# BRR2, Pre-mRNA-splicing helicase BRR2 in Saccharomyces cerevisiae

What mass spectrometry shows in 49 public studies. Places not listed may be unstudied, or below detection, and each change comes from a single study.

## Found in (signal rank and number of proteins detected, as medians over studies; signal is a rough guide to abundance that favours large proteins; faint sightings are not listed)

cultured cells — no. 1500 of 3700 (41 studies, middle half 1200 to 2100)

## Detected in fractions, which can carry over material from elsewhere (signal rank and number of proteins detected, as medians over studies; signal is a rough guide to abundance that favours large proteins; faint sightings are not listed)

cultured cells, nucleus — no. 540 of 3400 (1 study)
cultured cells, carbonate-washed membranes — no. 560 of 2900 (1 study)
cultured cells, crude membranes — no. 850 of 3500 (1 study)
cultured cells, chromatin — no. 1000 of 4300 (2 studies, 960 to 1100)

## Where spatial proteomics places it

nucleus — yeast cells

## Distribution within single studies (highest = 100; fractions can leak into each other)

fractions of cultured cells: carbonate-washed membranes 100, whole 78, crude membranes 64, ER membranes, Rtn1 immunoisolation 42

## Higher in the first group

whole-cell extracts of Saccharomyces cerevisiae cells sorted by replicative age | replicatively aged vs young cells, both under caloric restriction | 5.5× (n=3)
Saccharomyces cerevisiae cells | Hsf1 depletion with Msn2/Msn4 deletion vs wild type, at 37 °C for 60 min | 2× (n=3)

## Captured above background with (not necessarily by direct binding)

anti-HA pull-downs from Saccharomyces cerevisiae cell lysates | HA-PUB1 mutant N pull-down vs background control pull-down | 2.3× (n=5)
TAP-tag purifications from Saccharomyces cerevisiae cells vs total protein extract of Saccharomyces cerevisiae cells | Lsm7-TAP pull-down vs total extract | 230× (n=3)

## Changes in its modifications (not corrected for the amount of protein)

S403 phosphorylation (P32639): Saccharomyces cerevisiae cells grown in SD medium | 8 days of starvation vs exponential growth, both untreated | 1.7× lower (n=3)
S403 phosphorylation (P32639): Saccharomyces cerevisiae cells grown in SD medium | heat shock vs exponential growth, both untreated | quantified only in exponential untreated (n=3)